# Gallus gallus DNA ligase 1 (LIG1)

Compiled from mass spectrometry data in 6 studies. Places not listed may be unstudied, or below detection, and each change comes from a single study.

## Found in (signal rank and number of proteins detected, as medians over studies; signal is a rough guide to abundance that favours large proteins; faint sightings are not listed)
midbrain  rank 690 of 5800 (1 study)
bursa of Fabricius (Gallus gallus with Reticuloendotheliosis virus)  rank 880 of 5600 (1 study)
DT40 cells  rank 1000 of 5100 (2 studies, 980 to 1100)
chondrogenic micromass culture  rank 1500 of 5900 (1 study)

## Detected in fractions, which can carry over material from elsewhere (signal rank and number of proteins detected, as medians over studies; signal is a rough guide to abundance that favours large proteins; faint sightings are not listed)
DT40 cells, chromatin  rank 270 of 4200 (1 study)

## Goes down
day 15 vs day 1 of chondrogenic culture, in chondrogenic micromass cultures from chicken embryonic limb bud chondroprogenitor cells: 6.2-fold (n=3)
day 6 vs day 1 of chondrogenic culture, in chondrogenic micromass cultures from chicken embryonic limb bud chondroprogenitor cells: 2.5-fold (n=3)

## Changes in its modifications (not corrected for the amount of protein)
S296 phosphorylation (A0A3Q3AH06): cold storage at 16 °C for 1 day vs fresh, in chicken embryos (blastoderm): 1.3-fold higher (n=3)